## ubc-9 SUMO-conjugating enzyme UBC9, Caenorhabditis elegans

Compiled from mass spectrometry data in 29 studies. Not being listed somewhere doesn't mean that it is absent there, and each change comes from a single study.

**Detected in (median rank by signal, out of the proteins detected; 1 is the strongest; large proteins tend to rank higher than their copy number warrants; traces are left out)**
- embryo; #400 of 1900 (1 study)
- whole body; #830 of 5100 (9 studies, middle half 770 to 1000)
- young adult; #980 of 4900 (1 study)
- L4 larva; #1000 of 3800 (2 studies, 960 to 1100)
- whole animal; #1200 of 4700 (4 studies, 1100 to 3100)
- whole organism; #1100 of 3800 (7 studies, 390 to 3600)
- dauer larva; #990 of 3100 (1 study)
- gonad; #1200 of 2500 (1 study)
- larva; #1400 of 3300 (1 study)
- whole worm; #980 of 1400 (1 study)
- gravid adult; #2100 of 3400 (1 study)

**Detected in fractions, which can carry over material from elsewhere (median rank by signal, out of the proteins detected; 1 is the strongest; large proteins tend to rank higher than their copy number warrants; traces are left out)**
- whole-animal lysate, insoluble fraction; #570 of 2700 (1 study)
- whole-animal lysate, soluble fraction; #700 of 4000 (1 study)

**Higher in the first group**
- 200 µg/mL silica nanoparticles vs water mock control, in whole 4-day-old adult Caenorhabditis elegans EG1285 unc-47p::GFP GABAergic reporter worms: 1.5-fold (n=6)

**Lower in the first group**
- 5-Ph-IAA-AM (SNA-3 degron depletion) vs DMSO, in embryo extracts of C. elegans expressing GFP-tagged SNA-2 and auxin-degron-tagged SNA-3: 2.5-fold (n=2)

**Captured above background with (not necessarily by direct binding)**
- Hsp16.2 pull-down vs pre-immune serum control, at 37 °C, in antiserum co-immunoprecipitations from lysate of mixed-stage Caenorhabditis elegans worms: quantified only in Hsp16.2 37 °C (n=3)
- TurboID::NPP-14 pull-down vs TurboID::PIE-1 3'UTR control, in TurboID proximity-labelling pull-downs from adult Caenorhabditis elegans: 4.9-fold (n=3)
- ENDU-2::EGFP pull-down vs control pull-down, in anti-GFP immunoprecipitates from Caenorhabditis elegans animals: quantified only in ENDU-2 IP (n=2)